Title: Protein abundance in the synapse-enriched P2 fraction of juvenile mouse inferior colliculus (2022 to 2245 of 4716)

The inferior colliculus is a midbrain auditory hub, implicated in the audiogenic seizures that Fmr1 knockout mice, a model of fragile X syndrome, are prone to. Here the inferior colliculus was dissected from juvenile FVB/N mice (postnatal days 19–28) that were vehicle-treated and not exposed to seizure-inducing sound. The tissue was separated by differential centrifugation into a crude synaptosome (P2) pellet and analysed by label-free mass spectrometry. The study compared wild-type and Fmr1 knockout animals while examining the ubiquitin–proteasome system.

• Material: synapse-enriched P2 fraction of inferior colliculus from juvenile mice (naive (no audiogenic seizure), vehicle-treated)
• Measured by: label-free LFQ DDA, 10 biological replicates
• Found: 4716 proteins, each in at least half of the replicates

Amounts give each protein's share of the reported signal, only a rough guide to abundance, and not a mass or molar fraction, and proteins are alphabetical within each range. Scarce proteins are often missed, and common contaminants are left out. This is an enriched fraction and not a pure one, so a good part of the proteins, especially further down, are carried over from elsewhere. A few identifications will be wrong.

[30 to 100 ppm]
2410002F23Rik (RIKEN cDNA 2410002F23 gene); Abcf2 (ATP-binding cassette sub-family F member 2); Abhd11 (sn-1-specific diacylglycerol lipase ABHD11): annotated in: mitochondrion; Acan (Aggrecan core protein): annotated in: secreted and extracellular space; Acss1 (Acetyl-coenzyme A synthetase 2-like, mitochondrial): annotated in: mitochondrion; Adam11 (Disintegrin and metalloproteinase domain-containing protein 11): annotated in: presynaptic cell membrane and perikaryon; Adgrb3 (Adhesion G protein-coupled receptor B3): annotated in: cell membrane; Agpat5 (1-acyl-sn-glycerol-3-phosphate acyltransferase epsilon): annotated in: endoplasmic reticulum and nucleus; Aifm3 (Apoptosis-inducing factor 3): annotated in: mitochondrion; Akap12 (A-kinase anchor protein 12): annotated in: cytoplasm and cytoskeleton; Aldh18a1 (Delta-1-pyrroline-5-carboxylate synthase): annotated in: mitochondrion; Aldh4a1 (Delta-1-pyrroline-5-carboxylate dehydrogenase, mitochondrial): annotated in: mitochondrion; Ampd2 (AMP deaminase 2); Amt (Aminomethyltransferase, mitochondrial): annotated in: mitochondrion; Anxa11 (Annexin A11): annotated in: cytoplasm and melanosome.
Ap1s2 (AP-1 complex subunit sigma-2): annotated in: Golgi and cytoplasmic vesicle membrane; Ap3s1 (AP-3 complex subunit sigma-1): annotated in: Golgi and cytoplasmic vesicle membrane; Arhgef9 (Rho guanine nucleotide exchange factor 9): annotated in: cytoplasm and postsynaptic density; Arl1 (ADP-ribosylation factor-like protein 1): annotated in: Golgi and membrane; Atg7 (Ubiquitin-like modifier-activating enzyme ATG7): annotated in: cytoplasm and preautophagosomal structure; Atxn2 (Ataxin-2): annotated in: cytoplasm; Blvra (Biliverdin reductase A): annotated in: cytoplasm and cytosol; Btbd17 (BTB/POZ domain-containing protein 17): annotated in: secreted; Ccdc85a (Coiled-coil domain-containing protein 85A): annotated in: cell junction and adherens junction; Cck (Cholecystokinin): annotated in: secreted; Cdc42bpa (Serine/threonine-protein kinase MRCK alpha): annotated in: cytoplasm and cell projection; Cdv3 (Protein CDV3): annotated in: cytoplasm; Celf1 (CUGBP Elav-like family member 1): annotated in: nucleus and cytoplasm; Ces1c (Carboxylesterase 1C): annotated in: endoplasmic reticulum; Chga (Chromogranin-A): annotated in: cytoplasmic vesicle and secretory vesicle.
Cirbp (Cold-inducible RNA-binding protein): annotated in: nucleus and nucleoplasm; Cisd3 (CDGSH iron-sulfur domain-containing protein 3, mitochondrial): annotated in: mitochondrion; Clgn (Calmegin): annotated in: endoplasmic reticulum; Clpb (Mitochondrial disaggregase): annotated in: mitochondrion; Cnbp (CCHC-type zinc finger nucleic acid binding protein): annotated in: nucleus and cytoplasm; Cnn3 (Calponin-3); Cntn4 (Contactin-4): annotated in: cell membrane and secreted; Cntnap5a (Contactin-associated protein like 5-1): annotated in: membrane; Commd5 (COMM domain-containing protein 5): annotated in: nucleus and cytoplasm; Comt (Catechol O-methyltransferase): annotated in: cytoplasm and cell membrane; Copa (Coatomer subunit alpha): annotated in: cytoplasm and Golgi; Cpne3 (Copine-3): annotated in: nucleus and cytoplasm; Cpox (Oxygen-dependent coproporphyrinogen-III oxidase, mitochondrial): annotated in: mitochondrion; Cracd (Capping protein-inhibiting regulator of actin dynamics): annotated in: cytoplasm and cytosol; Cryzl1 (Quinone oxidoreductase-like protein 1): annotated in: early endosome.
Cttnbp2 (Cortactin-binding protein 2): annotated in: cytoplasm and cell cortex; Cyb5r1 (NADH-cytochrome b5 reductase 1): annotated in: membrane; Cygb (Cytoglobin): annotated in: cytoplasm and nucleus; Dag1 (Dystroglycan 1): annotated in: secreted and extracellular space; Dclk2 (Serine/threonine-protein kinase DCLK2): annotated in: cytoplasm and cytoskeleton; Dctn6 (Dynactin subunit 6): annotated in: cytoplasm and cytoskeleton; Diras1 (GTP-binding protein Di-Ras1): annotated in: cell membrane; Dlgap3 (Disks large-associated protein 3): annotated in: cell membrane and postsynaptic density; Dnaja3 (DnaJ homolog subfamily A member 3, mitochondrial): annotated in: mitochondrion and cytoplasm; Ech1 (Delta(3,5)-Delta(2,4)-dienoyl-CoA isomerase, mitochondrial): annotated in: mitochondrion and peroxisome; Efr3b (Protein EFR3 homolog B): annotated in: cell membrane and cytoplasm; Eif1b (Eukaryotic translation initiation factor 1b); Eif3g (Eukaryotic translation initiation factor 3 subunit G): annotated in: cytoplasm and nucleus; Eif5 (Eukaryotic translation initiation factor 5): annotated in: cytoplasm; Eif5b (Eukaryotic translation initiation factor 5B): annotated in: cytoplasm.
Enpp5 (Ectonucleotide pyrophosphatase/phosphodiesterase family member 5): annotated in: secreted and membrane; Entpd5 (Ectonucleoside triphosphate diphosphohydrolase 5): annotated in: endoplasmic reticulum and secreted; Ephb2 (Ephrin type-B receptor 2): annotated in: cell membrane and cell projection; Eps15 (Epidermal growth factor receptor substrate 15): annotated in: cytoplasm and cell membrane; Erbin (Erbin): annotated in: cell junction and hemidesmosome; Evi5l (Ecotropic viral integration site 5 like); Ezr (Ezrin): annotated in: apical cell membrane and cell projection; Fam210a (Protein FAM210A): annotated in: membrane and mitochondrion; Fam98b (Protein FAM98B): annotated in: nucleus and cytoplasm; Fbxo41 (F-box only protein 41); Fxn (Frataxin, mitochondrial): annotated in: mitochondrion and cytoplasm; Fxr2 (RNA-binding protein FXR2): annotated in: cytoplasm and cytoplasmic ribonucleoprotein granule; Gak (Cyclin-G-associated kinase): annotated in: cytoplasm and perinuclear region; Gart (Trifunctional purine biosynthetic protein adenosine-3); Gatd1 (Glutamine amidotransferase-like class 1 domain-containing protein 1): annotated in: secreted and early endosome.
Ggct (Gamma-glutamylcyclotransferase); Ggt7 (Glutathione hydrolase 7): annotated in: membrane; Glg1 (Golgi apparatus protein 1): annotated in: cell membrane and Golgi; Gpc1 (Glypican-1): annotated in: cell membrane and endosome; Grk2 (Beta-adrenergic receptor kinase 1): annotated in: cytoplasm and cell membrane; Grm7 (Metabotropic glutamate receptor 7): annotated in: cell membrane; Gucy1a2 (Guanylate cyclase soluble subunit alpha-2); Hebp1 (Heme-binding protein 1): annotated in: cytoplasm; Hexa (Beta-hexosaminidase subunit alpha): annotated in: lysosome; Hnrnpf (Heterogeneous nuclear ribonucleoprotein F): annotated in: nucleus and nucleoplasm; Hnrnpll (Heterogeneous nuclear ribonucleoprotein L-like); Hspa1a/Hspa1b (Heat shock 70 kDa protein 1A): annotated in: cytoplasm and nucleus; Hspa2 (Heat shock-related 70 kDa protein 2): annotated in: cytoplasm and cytoskeleton; Itm2c (Integral membrane protein 2C): annotated in: lysosome and cell membrane; Kcnc1 (Voltage-gated potassium channel KCNC1): annotated in: cell membrane and cell projection.
Kcnj16 (Inward rectifier potassium channel 16): annotated in: membrane and basolateral cell membrane; Kcnt1 (Potassium channel subfamily T member 1): annotated in: cell membrane; Kctd16 (BTB/POZ domain-containing protein KCTD16): annotated in: presynaptic cell membrane and postsynaptic cell membrane; Kmt2a (Histone-lysine N-methyltransferase 2A): annotated in: nucleus; Kpna6 (Importin subunit alpha-7): annotated in: cytoplasm; Lin7b (Protein lin-7 homolog B): annotated in: cell membrane and basolateral cell membrane; Llgl1 (Lethal(2) giant larvae protein homolog 1): annotated in: early endosome membrane and Golgi; Lrrc57 (Leucine-rich repeat-containing protein 57): annotated in: membrane; Lrrc7 (Leucine-rich repeat-containing protein 7): annotated in: cytoplasm and postsynaptic density; Lsm2 (U6 snRNA-associated Sm-like protein LSm2): annotated in: nucleus; Magi1 (Membrane-associated guanylate kinase, WW and PDZ domain-containing protein 1): annotated in: cytoplasm and cell membrane; Mapk8ip3 (C-Jun-amino-terminal kinase-interacting protein 3): annotated in: cytoplasm and Golgi; Mblac2 (Acyl-coenzyme A thioesterase MBLAC2): annotated in: endoplasmic reticulum and cell membrane; Mecp2 (Methyl-CpG-binding protein 2): annotated in: nucleus; Mfn2 (Mitofusin-2): annotated in: mitochondrion.
Mia3 (Transport and Golgi organization protein 1 homolog): annotated in: endoplasmic reticulum; Mical3 ([F-actin]-monooxygenase MICAL3): annotated in: cytoplasm and cell cortex; Micu1 (Calcium uptake protein 1, mitochondrial): annotated in: mitochondrion; Mpi (Mannose-6-phosphate isomerase): annotated in: cytoplasm; Mrpl10 (Large ribosomal subunit protein uL10m): annotated in: mitochondrion; Mt1 (Metallothionein-1); Mtfp1 (Mitochondrial fission process protein 1): annotated in: mitochondrion; Mtx3 (Metaxin); Mvk (Mevalonate kinase): annotated in: cytoplasm and peroxisome; Myo1c (Unconventional myosin-Ic): annotated in: cytoplasm and nucleus; Nadk2 (NAD kinase 2, mitochondrial): annotated in: mitochondrion; Nae1 (NEDD8-activating enzyme E1 regulatory subunit): annotated in: cell membrane; Naga (Alpha-N-acetylgalactosaminidase): annotated in: lysosome; Nampt (Nicotinamide phosphoribosyltransferase): annotated in: nucleus and cytoplasm; Necab2 (N-terminal EF-hand calcium-binding protein 2): annotated in: cytoplasm and cell projection.
Nfs1 (Cysteine desulfurase): annotated in: mitochondrion; Nisch (Nischarin): annotated in: cell membrane and cytoplasm; Nos1 (Nitric oxide synthase 1): annotated in: cell membrane and sarcolemma; Nrip2 (Nuclear receptor-interacting protein 2): annotated in: nucleus; Nudt2 (Bis(5'-nucleosyl)-tetraphosphatase [asymmetrical]); Nudt21 (Cleavage and polyadenylation specificity factor subunit 5): annotated in: nucleus and cytoplasm; Nufip2 (FMR1-interacting protein NUFIP2): annotated in: nucleus and cytoplasm; Ocrl (Inositol polyphosphate 5-phosphatase OCRL): annotated in: cytoplasmic vesicle and phagosome membrane; Osbpl6 (Oxysterol-binding protein-related protein 6): annotated in: nucleus and cytoplasm; Ostc (Oligosaccharyltransferase complex subunit OSTC): annotated in: endoplasmic reticulum and membrane; Pcyt2 (Ethanolamine-phosphate cytidylyltransferase); Pdpk1 (3-phosphoinositide-dependent protein kinase 1): annotated in: cytoplasm and nucleus; Pfdn2 (Prefoldin subunit 2): annotated in: nucleus and cytoplasm; Pgp (Glycerol-3-phosphate phosphatase); Pitpnc1 (Cytoplasmic phosphatidylinositol transfer protein 1): annotated in: cytoplasm and nucleus.
Pkia (cAMP-dependent protein kinase inhibitor alpha); Pld2 (Phospholipase D2): annotated in: cell membrane; Plekhb1 (Pleckstrin homology domain-containing family B member 1): annotated in: membrane and cytoplasm; Plxnb2 (Plexin-B2): annotated in: cell membrane; Pmpcb (Mitochondrial-processing peptidase subunit beta): annotated in: mitochondrion; Pnpla8 (Calcium-independent phospholipase A2-gamma): annotated in: endoplasmic reticulum and mitochondrion; Podxl2 (Podocalyxin-like protein 2): annotated in: membrane; Pon2 (Serum paraoxonase/arylesterase 2): annotated in: membrane; Ppm1f (Protein phosphatase 1F); Ppp1r21 (Protein phosphatase 1 regulatory subunit 21): annotated in: early endosome; Prodh (Proline dehydrogenase 1, mitochondrial): annotated in: mitochondrion; Prpf19 (Pre-mRNA-processing factor 19): annotated in: nucleus and nucleoplasm; Prrc2c (Protein PRRC2C): annotated in: cytoplasm and stress granule; Psme1 (Proteasome activator complex subunit 1); Ptges2 (Prostaglandin E synthase 2): annotated in: Golgi and nucleus.
Ptgr2 (Prostaglandin reductase 2): annotated in: cytoplasm; Rab12 (Ras-related protein Rab-12): annotated in: recycling endosome membrane and lysosome; Rab23 (Ras-related protein Rab-23): annotated in: cell membrane and cytoplasm; Rab3gap1 (Rab3 GTPase-activating protein catalytic subunit): annotated in: cytoplasm and endoplasmic reticulum; Rab8a (Ras-related protein Rab-8A): annotated in: cell membrane and Golgi; Rabgap1 (Rab GTPase-activating protein 1): annotated in: cytoplasm and cytosol; Rbbp9 (Serine hydrolase RBBP9); Rbfox2/Rbfox1 (RNA binding protein fox-1 homolog 2): annotated in: nucleus and cytoplasm; Reep2 (Receptor expression-enhancing protein 2): annotated in: membrane; Rgs17 (Regulator of G-protein signaling 17): annotated in: membrane and synapse; Rnf14 (E3 ubiquitin-protein ligase RNF14): annotated in: cytoplasm and nucleus; Rnf214 (RING finger protein 214); Rpl37 (Large ribosomal subunit protein eL37): annotated in: cytoplasm; Scrg1 (Scrapie-responsive protein 1): annotated in: secreted; Sec14l2 (SEC14-like protein 2): annotated in: cytoplasm and nucleus.
Sel1l (Protein sel-1 homolog 1): annotated in: endoplasmic reticulum; Selenot (Thioredoxin reductase-like selenoprotein T): annotated in: endoplasmic reticulum; Serpina1b (Alpha-1-antitrypsin 1-2): annotated in: secreted; Serpina3k (Serine protease inhibitor A3K): annotated in: secreted; Sfxn4 (Sideroflexin-4): annotated in: mitochondrion; Slc20a2 (Sodium-dependent phosphate transporter 2): annotated in: cell membrane and apical cell membrane; Slc39a6 (Zinc transporter ZIP6): annotated in: cell membrane and cell projection; Smarca4/Smarca2 (SWI/SNF-related matrix-associated actin-dependent regulator of chromatin subfamily A member 4): annotated in: nucleus; Snrpd2 (Small nuclear ribonucleoprotein Sm D2): annotated in: cytoplasm and cytosol; Snta1 (Alpha-1-syntrophin): annotated in: cell membrane and sarcolemma; Snx4 (Sorting nexin-4): annotated in: early endosome and early endosome membrane; Sorbs1 (Sorbin and SH3 domain-containing protein 1): annotated in: cell junction and adherens junction; Specc1 (Cytospin-B): annotated in: nucleus and membrane; Srp9 (Signal recognition particle 9 kDa protein): annotated in: cytoplasm; Srsf1 (Serine/arginine-rich splicing factor 1): annotated in: cytoplasm and nucleus.
Ssbp1 (Single-stranded DNA-binding protein, mitochondrial): annotated in: mitochondrion; Stk24 (Serine/threonine-protein kinase 24): annotated in: cytoplasm and nucleus; Strn3 (Striatin-3): annotated in: cytoplasm and membrane; Suclg2 (Succinate--CoA ligase [GDP-forming] subunit beta, mitochondrial): annotated in: mitochondrion; Susd2 (Sushi domain-containing protein 2): annotated in: cell membrane; Syt12 (Synaptotagmin-12): annotated in: cytoplasmic vesicle and secretory vesicle; Taco1 (Translational activator of cytochrome c oxidase 1): annotated in: mitochondrion; Tamm41 (Phosphatidate cytidylyltransferase, mitochondrial): annotated in: mitochondrion; Tbc1d10b (TBC1 domain family member 10B): annotated in: cytoplasm; Tcerg1 (Transcription elongation regulator 1): annotated in: nucleus; Tdrkh (Tudor and KH domain-containing protein): annotated in: cytoplasm and mitochondrion; Timm29 (Mitochondrial import inner membrane translocase subunit Tim29): annotated in: mitochondrion; Timp2 (Metalloproteinase inhibitor 2): annotated in: secreted; Tmed7 (Transmembrane emp24 domain-containing protein 7); Tmed9 (Transmembrane emp24 domain-containing protein 9): annotated in: endoplasmic reticulum and Golgi.
Tmem263 (Transmembrane protein 263): annotated in: membrane; Tnik (Traf2 and NCK-interacting protein kinase): annotated in: nucleus and cytoplasm; Trappc1 (Trafficking protein particle complex subunit 1): annotated in: Golgi and endoplasmic reticulum; Trappc6b (Trafficking protein particle complex subunit 6B): annotated in: Golgi and endoplasmic reticulum; Trim28 (Transcription intermediary factor 1-beta): annotated in: nucleus; Trim9 (Tripartite motif-containing 9); Triqk (Triple QxxK/R motif-containing protein): annotated in: endoplasmic reticulum; Ttr (Transthyretin): annotated in: secreted; Txn2 (Thioredoxin, mitochondrial): annotated in: mitochondrion; Txndc17 (Thioredoxin domain-containing protein 17): annotated in: cytoplasm; U2af2 (Splicing factor U2AF 65 kDa subunit): annotated in: nucleus; Uba2 (SUMO-activating enzyme subunit 2): annotated in: cytoplasm and nucleus; Uba3 (NEDD8-activating enzyme E1 catalytic subunit); Ubl4a (Ubiquitin-like protein 4A): annotated in: cytoplasm and cytosol; Ubxn4 (UBX domain-containing protein 4): annotated in: endoplasmic reticulum and nucleus.
Ufd1 (Ubiquitin recognition factor in ER-associated degradation protein 1): annotated in: nucleus and cytoplasm; Ufsp2 (Ufm1-specific protease 2): annotated in: endoplasmic reticulum and cytoplasm; Uso1 (General vesicular transport factor p115): annotated in: cytoplasm and cytosol; Vps13c (Intermembrane lipid transfer protein VPS13C): annotated in: mitochondrion and lipid droplet; Vps33a (Vacuolar protein sorting-associated protein 33A): annotated in: cytoplasmic vesicle and late endosome membrane; Vps39 (Vam6/Vps39-like protein): annotated in: cytoplasm and lysosome; Vps4a (Vacuolar protein sorting-associated protein 4A): annotated in: late endosome membrane and midbody; Wdr13 (WD repeat-containing protein 13): annotated in: nucleus; Wdr48 (WD repeat-containing protein 48): annotated in: nucleus and cytoplasm; Wipi2 (WD repeat domain phosphoinositide-interacting protein 2): annotated in: preautophagosomal structure membrane; Xpo1 (Exportin-1): annotated in: cytoplasm and nucleus; Yes1 (Tyrosine-protein kinase Yes): annotated in: cell membrane and cytoplasm; Zfr (Zinc finger RNA-binding protein): annotated in: nucleus and cytoplasm; Zmpste24 (CAAX prenyl protease 1 homolog): annotated in: endoplasmic reticulum and nucleus.